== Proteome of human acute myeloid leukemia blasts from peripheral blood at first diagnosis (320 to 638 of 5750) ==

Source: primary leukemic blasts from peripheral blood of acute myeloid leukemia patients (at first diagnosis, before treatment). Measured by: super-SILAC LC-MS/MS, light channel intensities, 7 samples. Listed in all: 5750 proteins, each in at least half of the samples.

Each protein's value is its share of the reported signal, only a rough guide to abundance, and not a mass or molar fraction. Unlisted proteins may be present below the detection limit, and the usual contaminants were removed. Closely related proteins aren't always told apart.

rank	gene name	description	share (ppm)	found in
320	HSPA4	Heat shock 70 kDa protein 4	490	7/7
321	SPTAN1	Spectrin alpha chain, non-erythrocytic 1	490	7/7
322	IDH1	Isocitrate dehydrogenase [NADP] cytoplasmic	490	7/7
323	RPL9	Large ribosomal subunit protein uL6	490	7/7
324	PPP2R1A	Serine/threonine-protein phosphatase 2A 65 kDa regulatory subunit A alpha isoform	490	7/7
325	RPS11	Small ribosomal subunit protein uS17	490	7/7
326	TRA2B	Transformer-2 protein homolog beta	490	7/7
327	APMAP	Adipocyte plasma membrane-associated protein	490	7/7
328	PA2G4	Proliferation-associated protein 2G4	480	7/7
329	PSAP	Prosaposin	480	7/7
330	MCM3	DNA replication licensing factor MCM3	480	7/7
331	SCCPDH	Saccharopine dehydrogenase-like oxidoreductase	480	7/7
332	PTPRC	Receptor-type tyrosine-protein phosphatase C	480	7/7
333	MYO1G	Unconventional myosin-Ig	480	7/7
334	SAMHD1	Deoxynucleoside triphosphate triphosphohydrolase SAMHD1	480	7/7
335	CAND1	Cullin-associated NEDD8-dissociated protein 1	480	7/7
336	SLC25A5	ADP/ATP translocase 2	480	7/7
337	RPL13	Large ribosomal subunit protein eL13	470	7/7
338	UQCRC2	Cytochrome b-c1 complex subunit 2, mitochondrial	470	7/7
339	RUVBL1	RuvB-like 1	470	7/7
340	STOM	Stomatin	470	7/7
341	PPP1CA	Serine/threonine-protein phosphatase PP1-alpha catalytic subunit	470	7/7
342	ERAP1	Endoplasmic reticulum aminopeptidase 1	470	7/7
343	ETFB	Electron transfer flavoprotein subunit beta	470	7/7
344	COX4I1	Cytochrome c oxidase subunit 4 isoform 1, mitochondrial	470	7/7
345	GOT2	Aspartate aminotransferase, mitochondrial	460	7/7
346	PUF60	Poly(U)-binding-splicing factor PUF60	460	7/7
347	PSME2	Proteasome activator complex subunit 2	460	7/7
348	RPL10	Large ribosomal subunit protein uL16	460	7/7
349	RPL30	Large ribosomal subunit protein eL30	460	7/7
350	GTF2I	General transcription factor II-I	460	7/7
351	RPL13A	Large ribosomal subunit protein uL13	450	7/7
352	PRKCSH	Glucosidase 2 subunit beta	450	7/7
353	CHD4	Chromodomain-helicase-DNA-binding protein 4	450	7/7
354	PCBP2	Poly(rC)-binding protein 2	450	7/7
355	RPL22	Large ribosomal subunit protein eL22	450	7/7
356	ALB	Albumin	440	7/7
357	HK1	Hexokinase-1	440	7/7
358	ESYT2	Extended synaptotagmin-2	440	7/7
359	RPL11	Large ribosomal subunit protein uL5	440	7/7
360	ACADM	Medium-chain specific acyl-CoA dehydrogenase, mitochondrial	440	7/7
361	ATP5PO	ATP synthase peripheral stalk subunit OSCP, mitochondrial	440	7/7
362	EEF1D	Elongation factor 1-delta	440	7/7
363	SLC33A1	Acetyl-coenzyme A transporter 1	440	7/7
364	DDB1	DNA damage-binding protein 1	430	7/7
365	ATP5F1C	ATP synthase F(1) complex subunit gamma, mitochondrial	430	7/7
366	RALY	RNA-binding protein Raly	430	7/7
367	SP140L	Nuclear body protein SP140-like protein	430	7/7
368	MAN2B1	Lysosomal alpha-mannosidase	430	7/7
369	F13A1	Coagulation factor XIII A chain	430	7/7
370	RUVBL2	RuvB-like 2	430	7/7
371	SRSF7	Serine/arginine-rich splicing factor 7	430	7/7
372	GATD3	Glutamine amidotransferase-like class 1 domain-containing protein 3, mitochondrial	430	7/7
373	TXNDC5	Thioredoxin domain-containing protein 5	430	7/7
374	ACTR2	Actin-related protein 2	420	7/7
375	SLC4A1	Band 3 anion transport protein	420	6/7
376	DEK	Protein DEK	420	7/7
377	CAPNS1	Calpain small subunit 1	420	7/7
378	IK	Protein Red	420	7/7
379	ATIC	Bifunctional purine biosynthesis protein ATIC	420	7/7
380	RPS10/RPS10P5	Small ribosomal subunit protein eS10	420	7/7
381	CPSF6	Cleavage and polyadenylation specificity factor subunit 6	420	7/7
382	ITGA2B	Integrin alpha-IIb	420	7/7
383	RTN4	Reticulon-4	420	7/7
384	EEF1B2	Elongation factor 1-beta	420	7/7
385	HNRNPDL	Heterogeneous nuclear ribonucleoprotein D-like	420	7/7
386	HBG1	Hemoglobin subunit gamma-1	420	6/7
387	PF4	Platelet factor 4	420	7/7
388	LONP1	Lon protease homolog, mitochondrial	410	7/7
389	SSRP1	FACT complex subunit SSRP1	410	7/7
390	COPB2	Coatomer subunit beta'	410	7/7
391	ATP5PB	ATP synthase peripheral stalk subunit b, mitochondrial	410	7/7
392	PDHB	Pyruvate dehydrogenase E1 component subunit beta, mitochondrial	410	7/7
393	COPB1	Coatomer subunit beta	410	7/7
394	SF3A1	Splicing factor 3A subunit 1	410	7/7
395	SMARCC2	SWI/SNF complex subunit SMARCC2	410	7/7
396	NUDT21	Cleavage and polyadenylation specificity factor subunit 5	410	7/7
397	HLA-B	HLA class I histocompatibility antigen, B alpha chain	410	7/7
398	PDCD6IP	Programmed cell death 6-interacting protein	410	7/7
399	LMAN2	Vesicular integral-membrane protein VIP36	400	7/7
400	DLST	Dihydrolipoyllysine-residue succinyltransferase component of 2-oxoglutarate dehydrogenase complex, mitochondrial	400	7/7
401	RHOA	Transforming protein RhoA	400	7/7
402	RPL23A	Large ribosomal subunit protein uL23	400	7/7
403	RPS19	Small ribosomal subunit protein eS19	400	7/7
404	TPP1	Tripeptidyl-peptidase 1	400	7/7
405	VARS1	Valine--tRNA ligase	400	7/7
406	PLEK	Pleckstrin	400	7/7
407	LRRC59	Leucine-rich repeat-containing protein 59	400	7/7
408	RTCB	RNA-splicing ligase RtcB homolog	400	7/7
409	PDS5B	Sister chromatid cohesion protein PDS5 homolog B	400	7/7
410	RPL18	Large ribosomal subunit protein eL18	400	7/7
411	H1-10	Histone H1.10	400	7/7
412	ALDOC	Fructose-bisphosphate aldolase C	390	7/7
413	RPA1	Replication protein A 70 kDa DNA-binding subunit	390	7/7
414	HMGB1/HMGB1P1	High mobility group protein B1	390	7/7
415	AP2B1	AP-2 complex subunit beta	390	7/7
416	HNRNPH3	Heterogeneous nuclear ribonucleoprotein H3	390	7/7
417	DLAT	Dihydrolipoyllysine-residue acetyltransferase component of pyruvate dehydrogenase complex, mitochondrial	390	7/7
418	RPS16	Small ribosomal subunit protein uS9	390	7/7
419	PEBP1	Phosphatidylethanolamine-binding protein 1	390	7/7
420	DOCK2	Dedicator of cytokinesis protein 2	390	7/7
421	RAC1/RAC3	Ras-related C3 botulinum toxin substrate 1	390	7/7
422	SRSF2	Serine/arginine-rich splicing factor 2	390	7/7
423	SRP14	Signal recognition particle 14 kDa protein	390	7/7
424	RPL17	Large ribosomal subunit protein uL22	390	7/7
425	IQGAP2	Ras GTPase-activating-like protein IQGAP2	390	7/7
426	ANXA11	Annexin A11	390	7/7
427	PYGL	Glycogen phosphorylase, liver form	390	7/7
428	ATP8B4	Probable phospholipid-transporting ATPase IM	380	7/7
429	VPS35	Vacuolar protein sorting-associated protein 35	380	7/7
430	STAM	Signal transducing adapter molecule 1	380	7/7
431	LAP3	Cytosol aminopeptidase	380	7/7
432	PAICS	Bifunctional phosphoribosylaminoimidazole carboxylase/phosphoribosylaminoimidazole succinocarboxamide synthetase	380	7/7
433	YWHAQ	14-3-3 protein theta	380	7/7
434	U2AF1/U2AF1L4	Splicing factor U2AF 35 kDa subunit	380	7/7
435	AIFM1	Apoptosis-inducing factor 1, mitochondrial	370	7/7
436	UBE3A	Ubiquitin-protein ligase E3A	370	7/7
437	RPL14	Large ribosomal subunit protein eL14	370	7/7
438	PGM2	Phosphopentomutase	370	7/7
439	PCNA	Proliferating cell nuclear antigen	370	7/7
440	DNM1L	Dynamin-1-like protein	370	7/7
441	RPL12	Large ribosomal subunit protein uL11	370	7/7
442	TOP1	DNA topoisomerase 1	370	7/7
443	RPS25	Small ribosomal subunit protein eS25	370	7/7
444	ALYREF	THO complex subunit 4	360	7/7
445	ARPC4	Actin-related protein 2/3 complex subunit 4	360	7/7
446	ATP6V1A	V-type proton ATPase catalytic subunit A	360	7/7
447	NPC2	NPC intracellular cholesterol transporter 2	360	7/7
448	ME2	NAD-dependent malic enzyme, mitochondrial	360	7/7
449	SP100	Nuclear autoantigen Sp-100	360	7/7
450	LAMP2	Lysosome-associated membrane glycoprotein 2	360	7/7
451	SHMT2	Serine hydroxymethyltransferase, mitochondrial	360	7/7
452	CTSC	Dipeptidyl peptidase 1	360	7/7
453	HEXB	Beta-hexosaminidase subunit beta	360	7/7
454	MCM6	DNA replication licensing factor MCM6	360	7/7
455	COPG1	Coatomer subunit gamma-1	360	7/7
456	SRRT	Serrate RNA effector molecule homolog	360	7/7
457	RAC2	Ras-related C3 botulinum toxin substrate 2	350	7/7
458	RPL21	Large ribosomal subunit protein eL21	350	7/7
459	RPL15	Large ribosomal subunit protein eL15	350	7/7
460	TARDBP	TAR DNA-binding protein 43	350	7/7
461	USP5	Ubiquitin carboxyl-terminal hydrolase 5	350	7/7
462	PDHA1	Pyruvate dehydrogenase E1 component subunit alpha, somatic form, mitochondrial	350	7/7
463	SF3A3	Splicing factor 3A subunit 3	350	7/7
464	MCM4	DNA replication licensing factor MCM4	340	7/7
465	ARHGAP1	Rho GTPase-activating protein 1	340	7/7
466	CTSB	Cathepsin B	340	7/7
467	PSMA4	Proteasome subunit alpha type-4	340	7/7
468	CYB5R3	NADH-cytochrome b5 reductase 3	340	7/7
469	ANP32B	Acidic leucine-rich nuclear phosphoprotein 32 family member B	340	7/7
470	MCM2	DNA replication licensing factor MCM2	340	7/7
471	COX5A	Cytochrome c oxidase subunit 5A, mitochondrial	340	7/7
472	RPS20	Small ribosomal subunit protein uS10	340	7/7
473	SMC3	Structural maintenance of chromosomes protein 3	340	7/7
474	PDLIM1	PDZ and LIM domain protein 1	340	7/7
475	AHCY	Adenosylhomocysteinase	340	7/7
476	PSPC1	Paraspeckle component 1	330	7/7
477	ERLIN2	Erlin-2	330	7/7
478	UBE2N	Ubiquitin-conjugating enzyme E2 N	330	7/7
479	ARL6IP5	PRA1 family protein 3	330	7/7
480	DARS1	Aspartate--tRNA ligase, cytoplasmic	330	7/7
481	SOD2	Superoxide dismutase [Mn], mitochondrial	330	7/7
482	PBXIP1	Pre-B-cell leukemia transcription factor-interacting protein 1	330	7/7
483	RAB14	Ras-related protein Rab-14	330	7/7
484	SH3BGRL3	SH3 domain-binding glutamic acid-rich-like protein 3	330	7/7
485	HCFC1	Host cell factor 1	330	7/7
486	PDCD4	Programmed cell death protein 4	330	7/7
487	RPS14	Small ribosomal subunit protein uS11	330	7/7
488	ELAVL1	ELAV-like protein 1	330	7/7
489	SAFB	Scaffold attachment factor B1	330	7/7
490	BCAP31	B-cell receptor-associated protein 31	330	7/7
491	GSR	Glutathione reductase, mitochondrial	330	7/7
492	RPS26/RPS26P11	Small ribosomal subunit protein eS26	320	7/7
493	AP2A1	AP-2 complex subunit alpha-1	320	7/7
494	API5	Apoptosis inhibitor 5	320	7/7
495	PRMT1	Protein arginine N-methyltransferase 1	320	7/7
496	YWHAH	14-3-3 protein eta	320	7/7
497	RANBP2	E3 SUMO-protein ligase RanBP2	320	7/7
498	DDX5	Probable ATP-dependent RNA helicase DDX5	320	7/7
499	PSMA6	Proteasome subunit alpha type-6	320	7/7
500	VAT1	Synaptic vesicle membrane protein VAT-1 homolog	320	7/7
501	APRT	Adenine phosphoribosyltransferase	320	7/7
502	HSPA6	Heat shock 70 kDa protein 6	320	7/7
503	DIAPH1	Protein diaphanous homolog 1	320	7/7
504	SNRNP70	U1 small nuclear ribonucleoprotein 70 kDa	320	7/7
505	SUN2	SUN domain-containing protein 2	320	7/7
506	RPS15A	Small ribosomal subunit protein uS8	320	7/7
507	SLC25A11	Mitochondrial 2-oxoglutarate/malate carrier protein	310	7/7
508	EZR	Ezrin	310	7/7
509	RPL24	Large ribosomal subunit protein eL24	310	7/7
510	ANP32E	Acidic leucine-rich nuclear phosphoprotein 32 family member E	310	7/7
511	ESD	S-formylglutathione hydrolase	310	7/7
512	GPD2	Glycerol-3-phosphate dehydrogenase, mitochondrial	310	7/7
513	RBM39	RNA-binding protein 39	310	7/7
514	PSMA7	Proteasome subunit alpha type-7	310	7/7
515	RBBP4	Histone-binding protein RBBP4	310	7/7
516	G6PD	Glucose-6-phosphate 1-dehydrogenase	310	7/7
517	PSMA2	Proteasome subunit alpha type-2	310	7/7
518	GPX1	Glutathione peroxidase 1	310	7/7
519	ATP2A2	Sarcoplasmic/endoplasmic reticulum calcium ATPase 2	310	7/7
520	SMARCA5	SWI/SNF-related matrix-associated actin-dependent regulator of chromatin subfamily A member 5	300	7/7
521	ITGB3	Integrin beta-3	300	7/7
522	EIF3B	Eukaryotic translation initiation factor 3 subunit B	300	7/7
523	ATP5MF	ATP synthase F(0) complex subunit f, mitochondrial	300	7/7
524	GCN1	Stalled ribosome sensor GCN1	300	7/7
525	PYCARD	Apoptosis-associated speck-like protein containing a CARD	300	7/7
526	PSMA1	Proteasome subunit alpha type-1	300	7/7
527	MYO18A	Unconventional myosin-XVIIIa	300	7/7
528	PPA2	Inorganic pyrophosphatase 2, mitochondrial	300	7/7
529	RCC1	Regulator of chromosome condensation	300	7/7
530	SNRPE	Small nuclear ribonucleoprotein E	300	7/7
531	MCM7	DNA replication licensing factor MCM7	300	7/7
532	MIF	Macrophage migration inhibitory factor	300	7/7
533	XRN2	5'-3' exoribonuclease 2	300	7/7
534	RBBP7	Histone-binding protein RBBP7	290	7/7
535	EIF3C/EIF3CL	Eukaryotic translation initiation factor 3 subunit C	290	7/7
536	RPS23	Small ribosomal subunit protein uS12	290	7/7
537	CDC5L	Cell division cycle 5-like protein	290	7/7
538	OPA1	Dynamin-like GTPase OPA1, mitochondrial	290	7/7
539	DDX3X	ATP-dependent RNA helicase DDX3X	290	7/7
540	SERBP1	SERPINE1 mRNA-binding protein 1	290	7/7
541	PFKL	ATP-dependent 6-phosphofructokinase, liver type	290	7/7
542	SEPTIN7	Septin-7	290	7/7
543	MLEC	Malectin	290	7/7
544	KHDRBS1	KH domain-containing, RNA-binding, signal transduction-associated protein 1	290	7/7
545	DKC1	H/ACA ribonucleoprotein complex subunit DKC1	290	7/7
546	IPO5	Importin-5	290	7/7
547	FASN	Fatty acid synthase	290	7/7
548	CPNE1	Copine-1	290	7/7
549	RPL27A	Large ribosomal subunit protein uL15	290	7/7
550	RPL18A	Large ribosomal subunit protein eL20	290	7/7
551	LBR	Delta(14)-sterol reductase LBR	290	7/7
552	RAD50	DNA repair protein RAD50	290	7/7
553	MTHFD1	C-1-tetrahydrofolate synthase, cytoplasmic	290	7/7
554	ADAR	Double-stranded RNA-specific adenosine deaminase	280	7/7
555	PREP	Prolyl endopeptidase	280	7/7
556	PTGES3	Prostaglandin E synthase 3	280	7/7
557	KARS1	Lysine--tRNA ligase	280	7/7
558	OGDH	2-oxoglutarate dehydrogenase complex component E1	280	7/7
559	RBM14	RNA-binding protein 14	280	7/7
560	IARS1	Isoleucine--tRNA ligase, cytoplasmic	280	7/7
561	NASP	Nuclear autoantigenic sperm protein	280	7/7
562	SNRPA1	U2 small nuclear ribonucleoprotein A'	280	7/7
563	SARNP	SAP domain-containing ribonucleoprotein	280	7/7
564	SSBP1	Single-stranded DNA-binding protein, mitochondrial	280	7/7
565	SEPTIN2	Septin-2	280	7/7
566	CORO1C	Coronin-1C	280	7/7
567	ATL3	Atlastin-3	280	7/7
568	PGLS	6-phosphogluconolactonase	280	7/7
569	NAPA	Alpha-soluble NSF attachment protein	280	7/7
570	CAVIN2	Caveolae-associated protein 2	280	7/7
571	NIPSNAP3A	Protein NipSnap homolog 3A	280	7/7
572	EHD1	EH domain-containing protein 1	280	7/7
573	RTRAF	RNA transcription, translation and transport factor protein	270	7/7
574	ADH5	Alcohol dehydrogenase class-3	270	7/7
575	ALDH9A1	4-trimethylaminobutyraldehyde dehydrogenase	270	7/7
576	ACIN1	Apoptotic chromatin condensation inducer in the nucleus	270	7/7
577	PSMD2	26S proteasome non-ATPase regulatory subunit 2	270	7/7
578	RAB6B	Ras-related protein Rab-6B	270	7/7
579	ASAH1	Acid ceramidase	270	7/7
580	DAZAP1	DAZ-associated protein 1	270	7/7
581	DDX21	Nucleolar RNA helicase 2	270	7/7
582	ERLIN1	Erlin-1	270	7/7
583	IDH3A	Isocitrate dehydrogenase [NAD] subunit alpha, mitochondrial	270	7/7
584	ATP1A1	Sodium/potassium-transporting ATPase subunit alpha-1	270	7/7
585	CDC42	Cell division control protein 42 homolog	270	7/7
586	RSL1D1	Ribosomal L1 domain-containing protein 1	270	7/7
587	RPL27	Large ribosomal subunit protein eL27	270	7/7
588	HSD17B12	Very-long-chain 3-oxoacyl-CoA reductase	270	7/7
589	TARS1	Threonine--tRNA ligase 1, cytoplasmic	260	7/7
590	RPL26	Large ribosomal subunit protein uL24	260	7/7
591	SERPINA1	Alpha-1-antitrypsin	260	7/7
592	PML	Protein PML	260	7/7
593	VPS11	Vacuolar protein sorting-associated protein 11 homolog	260	7/7
594	SMARCA2	SWI/SNF-related matrix-associated actin-dependent regulator of chromatin subfamily A member 2	260	7/7
595	SFXN3	Sideroflexin-3	260	7/7
596	LUC7L2/FMC1	Putative RNA-binding protein Luc7-like 2	260	7/7
597	GGH	Gamma-glutamyl hydrolase	260	7/7
598	PSMA5	Proteasome subunit alpha type-5	260	7/7
599	SNRPB/SNRPN	Small nuclear ribonucleoprotein-associated proteins B and B'	260	7/7
600	EPB41	Protein 4.1	260	7/7
601	TMED10	Transmembrane emp24 domain-containing protein 10	260	7/7
602	SF1	Splicing factor 1	260	7/7
603	TMEM43	Transmembrane protein 43	260	7/7
604	LTA4H	Leukotriene A-4 hydrolase	260	7/7
605	IMPDH2	Inosine-5'-monophosphate dehydrogenase 2	260	7/7
606	GRHPR	Glyoxylate reductase/hydroxypyruvate reductase	260	7/7
607	GART	Trifunctional purine biosynthetic protein adenosine-3	260	7/7
608	SRSF6	Serine/arginine-rich splicing factor 6	250	7/7
609	TMT1A	Thiol S-methyltransferase TMT1A	250	7/7
610	TPP2	Tripeptidyl-peptidase 2	250	7/7
611	TUBB1	Tubulin beta-1 chain	250	7/7
612	DECR1	2,4-dienoyl-CoA reductase [(3E)-enoyl-CoA-producing], mitochondrial	250	7/7
613	NDUFA4	Cytochrome c oxidase subunit NDUFA4	250	7/7
614	NUP93	Nuclear pore complex protein Nup93	250	7/7
615	IARS2	Isoleucine--tRNA ligase, mitochondrial	250	7/7
616	ARPC5	Actin-related protein 2/3 complex subunit 5	250	7/7
617	PPA1	Inorganic pyrophosphatase	250	7/7
618	RPL28	Large ribosomal subunit protein eL28	250	7/7
619	GSTO1	Glutathione S-transferase omega-1	250	7/7
620	VAPA	Vesicle-associated membrane protein-associated protein A	250	7/7
621	UGP2	UTP--glucose-1-phosphate uridylyltransferase	250	7/7
622	ACTL6A	Actin-like protein 6A	250	7/7
623	EIF3D	Eukaryotic translation initiation factor 3 subunit D	250	7/7
624	RPL6	Large ribosomal subunit protein eL6	250	7/7
625	MVP	Major vault protein	250	7/7
626	RHOG	Rho-related GTP-binding protein RhoG	250	7/7
627	SUMO2	Small ubiquitin-related modifier 2	250	7/7
628	SCP2	Sterol carrier protein 2	250	7/7
629	COX7A2	Cytochrome c oxidase subunit 7A2, mitochondrial	250	7/7
630	AKR1A1	Aldo-keto reductase family 1 member A1	250	7/7
631	EIF3L	Eukaryotic translation initiation factor 3 subunit L	250	7/7
632	HSD17B11	Estradiol 17-beta-dehydrogenase 11	250	7/7
633	FLII	Protein flightless-1 homolog	240	7/7
634	PSMB1	Proteasome subunit beta type-1	240	7/7
635	MCM5	DNA replication licensing factor MCM5	240	7/7
636	NAP1L1	Nucleosome assembly protein 1-like 1	240	7/7
637	LARS1	Leucine--tRNA ligase, cytoplasmic	240	7/7
638	RAB1B/RAB1C	Ras-related protein Rab-1B	240	7/7